## Gallus gallus ARHGAP18 Rho-GAP domain-containing protein

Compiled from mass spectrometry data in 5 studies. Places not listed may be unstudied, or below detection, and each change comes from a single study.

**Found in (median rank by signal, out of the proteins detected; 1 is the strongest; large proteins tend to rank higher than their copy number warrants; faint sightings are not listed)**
  chondrogenic micromass culture	no. 3100 of 5900 (1 study)
  brain	no. 3400 of 6300 (1 study)
  DT40 cells	no. 3300 of 6100 (1 study)
  bursa of Fabricius (Gallus gallus with Reticuloendotheliosis virus)	no. 3400 of 5600 (1 study)

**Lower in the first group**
  day 15 vs day 1 of chondrogenic culture — chondrogenic micromass cultures from chicken embryonic limb bud chondroprogenitor cells — quantified only in Day 1 (n=3)

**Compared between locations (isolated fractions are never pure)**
  migrasomes (trypsin) vs cell body — Gallus gallus embryo cells — 1.4-fold higher (n=2)